== PHKB (Phosphorylase b kinase regulatory subunit), Gallus gallus ==

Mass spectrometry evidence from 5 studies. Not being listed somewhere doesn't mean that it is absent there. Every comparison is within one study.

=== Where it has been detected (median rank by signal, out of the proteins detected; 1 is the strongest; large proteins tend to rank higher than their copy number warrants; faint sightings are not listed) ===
* breast muscle	#82 of 1300 (1 study)
* liver	#1500 of 5300 (1 study)
* DT40 cells	#3400 of 6100 (1 study)
* midbrain	#3600 of 5800 (1 study)

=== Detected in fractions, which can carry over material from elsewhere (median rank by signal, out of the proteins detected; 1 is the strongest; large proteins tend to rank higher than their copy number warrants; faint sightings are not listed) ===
* pectoralis major muscle, sarcoplasmic reticulum	#150 of 1700 (1 study)